# Equus caballus Methylated-DNA--protein-cysteine methyltransferase (MGMT)

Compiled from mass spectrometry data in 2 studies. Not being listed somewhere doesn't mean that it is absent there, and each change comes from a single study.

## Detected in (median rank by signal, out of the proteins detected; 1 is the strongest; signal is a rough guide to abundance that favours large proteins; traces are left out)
myofibroblasts: #1500 of 3200 (1 study)
common digital extensor tendon: #2400 of 3800 (1 study)
superficial digital flexor tendon: #2800 of 4600 (1 study)
deep digital flexor tendon: #2700 of 3900 (1 study)